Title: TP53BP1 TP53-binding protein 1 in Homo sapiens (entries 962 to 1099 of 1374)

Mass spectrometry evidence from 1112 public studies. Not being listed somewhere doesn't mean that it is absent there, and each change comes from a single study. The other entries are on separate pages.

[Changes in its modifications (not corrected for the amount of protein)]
S1113 phosphorylation (Q12888): copanlisib plus subasumstat (24 h) vs vehicle control (24 h) — human pancreatic ductal adenocarcinoma cells — 1.5-fold higher (n=3)
S1113 phosphorylation (Q12888): 4 days vs 0 min of differentiation — human pluripotent stem cells differentiating into cerebral organoids — 1.4-fold higher (n=4)
S1113 phosphorylation (Q12888): 8 days vs 0 min of differentiation — human pluripotent stem cells differentiating into cerebral organoids — 1.6-fold higher (n=4)
S1113 phosphorylation (Q12888): LB-100 (4 µM, 12 h) vs untreated — human SW-480 colorectal adenocarcinoma cells — 1.9-fold lower (n=4)
S1114 phosphorylation (Q12888): MRTX1257 (24 h) vs DMSO — human NCI-H358 lung cancer cells — 1.3-fold higher (n=4)
S1114 phosphorylation (Q12888): MRTX1257 (72 h) vs DMSO — human NCI-H358 lung cancer cells — 1.3-fold higher (n=4)
S1114 phosphorylation (Q12888): MRTX1257 (24 h) vs DMSO — human MIA PaCa-2 pancreatic cancer cells — 1.4-fold higher (n=4)
S1114 phosphorylation (Q12888): vvDD-IL2 vaccinia virus infection vs mock — human PANC-1 pancreatic carcinoma cells — 1.4-fold higher (n=4)
S1114 phosphorylation (Q12888): copanlisib plus subasumstat (24 h) vs vehicle control (24 h) — human pancreatic ductal adenocarcinoma cells — 1.5-fold higher (n=3)
S1114 phosphorylation (Q12888): okadaic acid vs untreated — human retinal pigment epithelial cells — 1.3-fold lower (n=3)
S1114 phosphorylation (Q12888): DYRK1B-SFB overexpression (doxycycline, 36 h) vs DYRK1B control line — human RPE1 epithelial cells — 1.4-fold higher (n=2)
S1114 phosphorylation (Q12888): kinase-dead DYRK1A(K188R)-SFB vs wild-type DYRK1A-SFB overexpression — human RPE-1 retinal pigment epithelial cells — 2.8-fold lower (n=4)
S1114 phosphorylation (Q12888): 2 µM rosiglitazone vs solvent control — differentiated human SGBS adipocytes at day 12 — 2-fold higher (n=4)
S1114 phosphorylation (Q12888): 4 days vs 0 min of differentiation — human pluripotent stem cells differentiating into cerebral organoids — 1.4-fold higher (n=4)
S1114 phosphorylation (Q12888): 8 days vs 0 min of differentiation — human pluripotent stem cells differentiating into cerebral organoids — 1.7-fold higher (n=4)
S119 phosphorylation (Q12888): 10% serum (10 min) vs untreated — human cardiac myocytes (HCM) in culture — 1.6-fold higher (n=4)
S119 phosphorylation (Q12888): 10% serum (10 min) vs untreated — human DLD-1 cells — 3-fold higher (n=4)
S119 phosphorylation (Q12888): vvDD-IL2 vaccinia virus infection vs mock — human PANC-1 pancreatic carcinoma cells — 1.6-fold higher (n=4)
S119 phosphorylation (Q12888): copanlisib (24 h) vs vehicle control (24 h) — human pancreatic ductal adenocarcinoma cells — 2-fold higher (n=3)
S119 phosphorylation (Q12888): copanlisib plus subasumstat (24 h) vs vehicle control (24 h) — human pancreatic ductal adenocarcinoma cells — 3-fold higher (n=3)
S1216 phosphorylation (Q12888): monkeypox virus infection (24 h) vs mock — human foreskin fibroblast HFF-1 cells — 2.6-fold lower (n=5)
S1216 phosphorylation (Q12888): cisplatin for 24 h vs untreated, V5-CT45 cells — human OVCAR5 ovarian cancer cells — 3.4-fold higher (n=4)
S1216 phosphorylation (Q12888): ionizing irradiation vs untreated, urea lysis — human U2OS osteosarcoma cells — 2.6-fold higher (n=3)
S1216 phosphorylation (Q12888): ionizing irradiation vs untreated, RNA-Bee lysis — human U2OS osteosarcoma cells — 2.4-fold higher (n=3)
S1216 and/or S1219 phosphorylation (Q12888): 2 µM rosiglitazone vs solvent control — differentiated human SGBS adipocytes at day 12 — 3.6-fold lower (n=4)
S1219 phosphorylation (Q12888): monkeypox virus infection (24 h) vs mock — human foreskin fibroblast HFF-1 cells — 2.7-fold lower (n=5)
S1219 phosphorylation (Q12888): cisplatin for 24 h vs untreated, V5-CT45 cells — human OVCAR5 ovarian cancer cells — 3.4-fold higher (n=4)
S1219 phosphorylation (Q12888): ionizing irradiation vs untreated, RNA-Bee lysis — human U2OS osteosarcoma cells — 2.2-fold higher (n=3)
S1288 phosphorylation (Q12888): cisplatin for 24 h vs untreated, V5 control cells — human OVCAR5 ovarian cancer cells — 1.9-fold higher (n=4)
S1316 phosphorylation (Q12888): differentiated adipocytes (solvent) vs preadipocytes — differentiated human SGBS adipocytes at day 12 vs human SGBS preadipocytes — 2.1-fold higher (n=4)
S1317 phosphorylation (Q12888): hypoxia and glucose deprivation vs normoxia and glucose-replete — human 5637 bladder cancer cells — 4.6-fold higher (n=3)
S1317 phosphorylation (Q12888): VEGFA (15 min) vs untreated — human coronary artery endothelial cells in culture — quantified only in VEGFA 15 min (n=4)
S1317 phosphorylation (Q12888): Salmonella infection (30 min) vs uninfected — human HCT116 cells — 1.8-fold higher (n=3)
S1317 phosphorylation (Q12888): Salmonella infection (2 h) vs uninfected — human HCT116 cells — 1.6-fold higher (n=3)
S1317 phosphorylation (Q12888): activation for 15 min vs unstimulated — human Jurkat T cells — 3.5-fold higher (n=3)
S1317 phosphorylation (Q12888): activation for 6 h vs unstimulated — human Jurkat T cells — 3.3-fold higher (n=3)
S1317 phosphorylation (Q12888): differentiated adipocytes (solvent) vs preadipocytes — differentiated human SGBS adipocytes at day 12 vs human SGBS preadipocytes — 2.3-fold higher (n=4)
S1317 phosphorylation (Q12888): hypoxia and glucose deprivation vs normoxia and glucose-replete — human T24 bladder cancer cells — 3.1-fold higher (n=3)
S1317 phosphorylation (Q12888): ionizing irradiation vs untreated, urea lysis — human U2OS osteosarcoma cells — 2.8-fold higher (n=3)
S1317 phosphorylation (Q12888): ionizing irradiation vs untreated, RNA-Bee lysis — human U2OS osteosarcoma cells — 2.5-fold higher (n=3)
S1320 phosphorylation (Q12888): cisplatin for 24 h vs untreated, V5 control cells — human OVCAR5 ovarian cancer cells — 2.7-fold higher (n=4)
S1320 phosphorylation (Q12888): cisplatin for 24 h vs untreated, V5-CT45 cells — human OVCAR5 ovarian cancer cells — 2.3-fold higher (n=4)
S1362 phosphorylation (Q12888): activation for 6 h vs unstimulated — human Jurkat T cells — 1.5-fold higher (n=3)
S1362 phosphorylation (Q12888): PIM3 overexpression vs control — human liver cancer cells — 2.2-fold higher (n=3)
S1362 phosphorylation (Q12888): cisplatin for 24 h vs untreated, V5-CT45 cells — human OVCAR5 ovarian cancer cells — 1.8-fold lower (n=4)
S1362 phosphorylation (Q12888): okadaic acid vs untreated — human retinal pigment epithelial cells — 1.4-fold lower (n=3)
S1362 phosphorylation (Q12888): differentiated adipocytes (solvent) vs preadipocytes — differentiated human SGBS adipocytes at day 12 vs human SGBS preadipocytes — quantified only in preadipocytes (n=4)
S1362 phosphorylation (Q12888): SCF (30 min) vs untreated — human skin-derived mast cells cultured from skin — 2.3-fold lower (n=3)
S1362 phosphorylation (Q12888): SCF (30 min) vs untreated — human skin-derived mast cells cultured from foreskin tissue — 2.3-fold lower (n=3)
S1426 phosphorylation (Q12888): CT45 siRNA vs control siRNA, carboplatin — human 59M ovarian cancer cells — 1.6-fold higher (n=4)
S1426 phosphorylation (Q12888): 10% serum (10 min) vs untreated — human cardiac myocytes (HCM) in culture — 98-fold higher (n=4)
S1426 phosphorylation (Q12888): MRTX1257 (24 h) vs DMSO — human NCI-H358 lung cancer cells — 1.5-fold higher (n=4)
S1426 phosphorylation (Q12888): USP7 inhibitor (2 h) vs untreated — human retinal pigment epithelial cells — 1.5-fold higher (n=3)
S1426 phosphorylation (Q12888): USP7 inhibitor (4 h) vs untreated — human retinal pigment epithelial cells — 1.8-fold higher (n=2)
S1426 phosphorylation (Q12888): DYRK1B-SFB overexpression (doxycycline, 36 h) vs DYRK1B control line — human RPE1 epithelial cells — 1.7-fold lower (n=2)
S1426 phosphorylation (Q12888): DYRK1A(WT)-SFB overexpression vs parental — human RPE-1 retinal pigment epithelial cells — 1.6-fold lower (n=4)
S1426 phosphorylation (Q12888): kinase-dead DYRK1A(K188R)-SFB vs wild-type DYRK1A-SFB overexpression — human RPE-1 retinal pigment epithelial cells — 1.5-fold higher (n=4)
S1426 phosphorylation (Q12888): 4 days vs 0 min of differentiation — human pluripotent stem cells differentiating into cerebral organoids — 1.5-fold higher (n=4)
S1426 phosphorylation (Q12888): 8 days vs 0 min of differentiation — human pluripotent stem cells differentiating into cerebral organoids — 1.4-fold higher (n=4)
S1426 phosphorylation (Q12888): MRTX1257 (24 h) vs DMSO — human SW837 colorectal cancer cells — 1.6-fold higher (n=4)
S1426 phosphorylation (Q12888): MRTX1257 (72 h) vs DMSO — human SW837 colorectal cancer cells — 1.8-fold higher (n=4)
S1430 phosphorylation (Q12888): hypoxia and glucose deprivation vs normoxia and glucose-replete — human 5637 bladder cancer cells — 2.2-fold lower (n=3)
S1430 phosphorylation (Q12888): MRTX1257 (24 h) vs DMSO — human NCI-H358 lung cancer cells — 1.7-fold lower (n=4)
S1430 phosphorylation (Q12888): MRTX1257 (24 h) vs DMSO — human MIA PaCa-2 pancreatic cancer cells — 1.3-fold lower (n=4)
S1430 phosphorylation (Q12888): cisplatin for 24 h vs untreated, V5-CT45 cells — human OVCAR5 ovarian cancer cells — 3.7-fold higher (n=4)
S1430 phosphorylation (Q12888): USP7 inhibitor (4 h) vs untreated — human retinal pigment epithelial cells — 1.4-fold higher (n=2)
S1430 phosphorylation (Q12888): DYRK1B-SFB overexpression (doxycycline, 36 h) vs DYRK1B control line — human RPE1 epithelial cells — 2.2-fold lower (n=2)
S1430 phosphorylation (Q12888): SCF (8 min) vs untreated — human skin-derived mast cells cultured from skin — quantified only in SCF 8 min (n=3)
S1430 phosphorylation (Q12888): 4 days vs 0 min of differentiation — human pluripotent stem cells differentiating into cerebral organoids — 1.5-fold lower (n=4)
S1430 phosphorylation (Q12888): 8 days vs 0 min of differentiation — human pluripotent stem cells differentiating into cerebral organoids — 1.7-fold lower (n=4)
S1435 phosphorylation (Q12888): vvDD-IL2 vaccinia virus infection vs mock — human PANC-1 pancreatic carcinoma cells — 1.6-fold higher (n=4)
S1437 phosphorylation (Q12888): SP600125 (10 µM, 48 h) vs DMSO — human U2OS cells — 1.9-fold higher (n=3)
S1460 phosphorylation (Q12888): DYRK1A(WT)-SFB overexpression vs parental — human RPE-1 retinal pigment epithelial cells — 1.5-fold higher (n=4)
S1460 phosphorylation (Q12888): kinase-dead DYRK1A(K188R)-SFB vs wild-type DYRK1A-SFB overexpression — human RPE-1 retinal pigment epithelial cells — 1.7-fold lower (n=4)
S1460 phosphorylation (Q12888): 2 µM rosiglitazone vs solvent control — differentiated human SGBS adipocytes at day 12 — 1.7-fold higher (n=4)
S1460 phosphorylation (Q12888): ETC-159 (56 h) vs vehicle — orthotopic xenograft tumours of human HPAF-II pancreatic cancer cells in NSG mice — 1.7-fold higher (n=5)
S1462 phosphorylation (Q12888): DYRK1A(WT)-SFB overexpression vs parental — human RPE-1 retinal pigment epithelial cells — 1.6-fold higher (n=4)
S1462 phosphorylation (Q12888): kinase-dead DYRK1A(K188R)-SFB vs wild-type DYRK1A-SFB overexpression — human RPE-1 retinal pigment epithelial cells — 2.1-fold lower (n=4)
S1462 phosphorylation (Q12888): 8 days vs 0 min of differentiation — human pluripotent stem cells differentiating into cerebral organoids — 1.4-fold higher (n=4)
S1462 phosphorylation (Q12888): MRTX1257 (24 h) vs DMSO — human SW837 colorectal cancer cells — 1.5-fold higher (n=4)
S1618 phosphorylation (Q12888): MRTX1257 (24 h) vs DMSO — human MIA PaCa-2 pancreatic cancer cells — 1.6-fold lower (n=4)
S1618 phosphorylation (Q12888): cisplatin for 24 h vs untreated, V5-CT45 cells — human OVCAR5 ovarian cancer cells — quantified only in CT45 untreated (n=4)
S1618 phosphorylation (Q12888): USP7 inhibitor (4 h) vs untreated — human retinal pigment epithelial cells — 1.3-fold higher (n=2)
S1618 phosphorylation (Q12888): okadaic acid vs untreated — human retinal pigment epithelial cells — 3.8-fold higher (n=3)
S1618 phosphorylation (Q12888): DYRK1B-SFB overexpression (doxycycline, 36 h) vs DYRK1B control line — human RPE1 epithelial cells — 2.1-fold lower (n=2)
S1618 phosphorylation (Q12888): 4 days vs 0 min of differentiation — human pluripotent stem cells differentiating into cerebral organoids — 1.3-fold lower (n=4)
S1618 phosphorylation (Q12888): 8 days vs 0 min of differentiation — human pluripotent stem cells differentiating into cerebral organoids — 1.3-fold lower (n=4)
S1618 phosphorylation (Q12888): 10 µM ALGERNON (72 h) vs untreated — human U251 glioblastoma cells — 1.8-fold higher (n=4)
S1635 phosphorylation (Q12888): MRTX1257 (24 h) vs DMSO — human NCI-H358 lung cancer cells — 1.5-fold higher (n=4)
S1635 phosphorylation (Q12888): MRTX1257 (72 h) vs DMSO — human SW837 colorectal cancer cells — 1.4-fold higher (n=4)
S1656 phosphorylation (Q12888): okadaic acid vs untreated — human retinal pigment epithelial cells — 1.5-fold higher (n=3)
S1656 phosphorylation (Q12888): 4 days vs 0 min of differentiation — human pluripotent stem cells differentiating into cerebral organoids — 1.9-fold lower (n=4)
S1665 phosphorylation (Q12888): vvDD-IL2 vaccinia virus infection vs mock — human PANC-1 pancreatic carcinoma cells — 1.8-fold lower (n=4)
S1673 phosphorylation (Q12888): CT45 siRNA vs control siRNA, untreated — human 59M ovarian cancer cells — 1.9-fold higher (n=4)
S1673 phosphorylation (Q12888): MRTX1257 (24 h) vs DMSO — human NCI-H358 lung cancer cells — 1.5-fold higher (n=4)
S1673 phosphorylation (Q12888): calcium ionophore-derived EVs (30 min) vs PBS — human HMEC-1 microvascular endothelial cells — 1.7-fold higher (n=3)
S1673 phosphorylation (Q12888): PIM3 overexpression vs control — human liver cancer cells — 2.2-fold higher (n=3)
S1673 phosphorylation (Q12888): cisplatin for 24 h vs untreated, V5 control cells — human OVCAR5 ovarian cancer cells — 2.2-fold higher (n=4)
S1673 phosphorylation (Q12888): LB-100 (4 µM, 12 h) vs untreated — human SW-480 colorectal adenocarcinoma cells — 2.6-fold higher (n=4)
S1673 phosphorylation (Q12888): 10 µM ALGERNON (72 h) vs untreated — human U251 glioblastoma cells — 2-fold higher (n=4)
S1673 and/or S1678 phosphorylation (Q12888): ETC-159 (56 h) vs vehicle — orthotopic xenograft tumours of human HPAF-II pancreatic cancer cells in NSG mice — 4-fold lower (n=5)
S1678 phosphorylation (Q12888): hypoxia and glucose deprivation vs normoxia and glucose-replete — human 5637 bladder cancer cells — 1.7-fold lower (n=3)
S1678 phosphorylation (Q12888): CT45 siRNA vs control siRNA, untreated — human 59M ovarian cancer cells — 1.7-fold higher (n=4)
S1678 phosphorylation (Q12888): SARS-CoV-2 infection (24 h) vs mock — human A549-ACE2 cells — 5.1-fold lower (n=3)
S1678 phosphorylation (Q12888): 30 min anti-IgM stimulation vs unstimulated, both with DMSO solvent — human BL-2 Burkitt lymphoma cells — 1.7-fold lower (n=2)
S1678 phosphorylation (Q12888): MRTX1257 (24 h) vs DMSO — human NCI-H358 lung cancer cells — 2.3-fold lower (n=4)
S1678 phosphorylation (Q12888): Salmonella infection (30 min) vs uninfected — human HCT116 cells — 1.8-fold lower (n=3)
S1678 phosphorylation (Q12888): calcium ionophore-derived EVs (30 min) vs PBS — human HMEC-1 microvascular endothelial cells — 1.6-fold higher (n=3)
S1678 phosphorylation (Q12888): activation for 6 h vs unstimulated — human Jurkat T cells — 1.5-fold lower (n=3)
S1678 phosphorylation (Q12888): ARS-1620 (24 h) vs DMSO — human MIA PaCa-2 pancreatic cancer cells grown in 3D ultra-low adherence culture — 3.3-fold lower (n=3)
S1678 phosphorylation (Q12888): MRTX1257 (24 h) vs DMSO — human MIA PaCa-2 pancreatic cancer cells — 2.3-fold lower (n=4)
S1678 phosphorylation (Q12888): copanlisib (24 h) vs vehicle control (24 h) — human pancreatic ductal adenocarcinoma cells — 2.3-fold lower (n=3)
S1678 phosphorylation (Q12888): copanlisib plus subasumstat (24 h) vs vehicle control (24 h) — human pancreatic ductal adenocarcinoma cells — 2.1-fold lower (n=3)
S1678 phosphorylation (Q12888): USP7 inhibitor (2 h) vs untreated — human retinal pigment epithelial cells — 1.9-fold lower (n=3)
S1678 phosphorylation (Q12888): USP7 inhibitor (4 h) vs untreated — human retinal pigment epithelial cells — 1.7-fold lower (n=2)
S1678 phosphorylation (Q12888): DYRK1B-SFB overexpression (doxycycline, 36 h) vs DYRK1B control line — human RPE1 epithelial cells — 1.9-fold lower (n=2)
S1678 phosphorylation (Q12888): MRTX1257 (24 h) vs DMSO — human SW837 colorectal cancer cells — 1.4-fold lower (n=4)
S1701 phosphorylation (Q12888): cisplatin for 24 h vs untreated, V5-CT45 cells — human OVCAR5 ovarian cancer cells — 1.7-fold higher (n=4)
S1701 and/or S1705 phosphorylation (Q12888): CT45 siRNA vs control siRNA, untreated — human 59M ovarian cancer cells — 2-fold higher (n=4)
S1701 and/or S1705 phosphorylation (Q12888): CT45 siRNA vs control siRNA, carboplatin — human 59M ovarian cancer cells — 2.5-fold higher (n=4)
S1705 phosphorylation (Q12888): cisplatin for 24 h vs untreated, V5-CT45 cells — human OVCAR5 ovarian cancer cells — 1.7-fold higher (n=4)
S1758 phosphorylation (Q12888): MRTX1257 (24 h) vs DMSO — human MIA PaCa-2 pancreatic cancer cells — 1.3-fold higher (n=4)
S1759 phosphorylation (Q12888): MRTX1257 (24 h) vs DMSO — human NCI-H358 lung cancer cells — 1.3-fold higher (n=4)
S1759 phosphorylation (Q12888): MRTX1257 (24 h) vs DMSO — human SW837 colorectal cancer cells — 1.5-fold higher (n=4)
S1759 phosphorylation (Q12888): MRTX1257 (72 h) vs DMSO — human SW837 colorectal cancer cells — 1.8-fold higher (n=4)
S1759 phosphorylation (Q12888): ionizing irradiation vs untreated, RNA-Bee lysis — human U2OS osteosarcoma cells — 11-fold higher (n=3)
S208 phosphorylation (Q12888): SCF (30 min) vs untreated — human skin-derived mast cells cultured from skin — 5.4-fold higher (n=3)
S208 phosphorylation (Q12888): SCF (30 min) vs untreated — human skin-derived mast cells cultured from foreskin tissue — 5.4-fold higher (n=3)
S222 phosphorylation (Q12888): vvDD-IL2 vaccinia virus infection vs mock — human PANC-1 pancreatic carcinoma cells — 1.4-fold higher (n=4)
S222 phosphorylation (Q12888): 4 days vs 0 min of differentiation — human pluripotent stem cells differentiating into cerebral organoids — 1.5-fold higher (n=4)
S222 phosphorylation (Q12888): 8 days vs 0 min of differentiation — human pluripotent stem cells differentiating into cerebral organoids — 1.6-fold higher (n=4)
S222 phosphorylation (Q12888): 10 µM ALGERNON (72 h) vs untreated — human U251 glioblastoma cells — 1.6-fold lower (n=4)
S233 phosphorylation (Q12888): vvDD-IL2 vaccinia virus infection vs mock — human PANC-1 pancreatic carcinoma cells — 2-fold higher (n=4)
S265 phosphorylation (Q12888): CT45 siRNA vs control siRNA, untreated — human 59M ovarian cancer cells — 2-fold lower (n=4)
S265 phosphorylation (Q12888): 30 min anti-IgM stimulation vs unstimulated, both with DMSO solvent — human BL-2 Burkitt lymphoma cells — 1.4-fold higher (n=2)
S265 phosphorylation (Q12888): 10% serum (10 min) vs untreated — human cardiac myocytes (HCM) in culture — 1.6-fold lower (n=4)
S265 phosphorylation (Q12888): MRTX1257 (24 h) vs DMSO — human NCI-H358 lung cancer cells — 1.3-fold higher (n=4)
S265 phosphorylation (Q12888): Salmonella infection (30 min) vs uninfected — human HCT116 cells — 1.5-fold lower (n=3)